**Metabolites in the extramitochondrial buffer of isolated mouse skeletal muscle mitochondria at the start of vehicle incubation**

Mitochondria were isolated from the skeletal muscle of female C57BL/6J mice and suspended in buffer with ethanol, the vehicle used to deliver palmitate. The sample was taken at time zero and centrifuged to separate the surrounding buffer from the mitochondrial pellet, and the buffer was profiled by gas chromatography–mass spectrometry.

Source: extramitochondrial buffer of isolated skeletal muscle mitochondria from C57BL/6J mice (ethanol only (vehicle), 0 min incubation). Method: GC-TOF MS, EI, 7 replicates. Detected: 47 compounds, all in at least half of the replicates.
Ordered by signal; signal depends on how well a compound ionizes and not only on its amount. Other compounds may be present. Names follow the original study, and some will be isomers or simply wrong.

Stearic acid; Lactic acid; Cholesterol; 2-Hydroxyvaleric acid; Pelargonic acid; Succinic acid; Lauric acid; Palmitic acid; Malic acid; Capric acid; Glycolic acid; 3-Hydroxybutyric acid; Glycine; Arachidic acid; Heptadecanoic acid; Putrescine; Myristic acid; Adipic acid; Pentadecanoic acid; Serine.
Isoleucine; 1-Hexadecanol; Glycerol 3-phosphate; Trehalose; Palmitoleic acid; Octadecanol; Citric acid; Fructose; Oleic acid; Sucrose; Elaidic acid; myo-Inositol; Phenylalanine; Linoleic acid; Phosphoethanolamine; Inosine; Tyrosine; Glucose; MG 18:0; 2-Oxoglutaric acid.
Lysine; Tryptophan; Ribose; AMP; Taurine; Ribulose 5-phosphate; Ribose 5-phosphate.

The buffer is dominated by phosphate and by saturated fatty acids such as stearic acid. It also contains lactate and the TCA-cycle intermediates succinate and malate, which may come from the isolation medium or from leakage out of the mitochondria. Detector response differs between compounds in this method, so the ranking reflects peak heights rather than true amounts.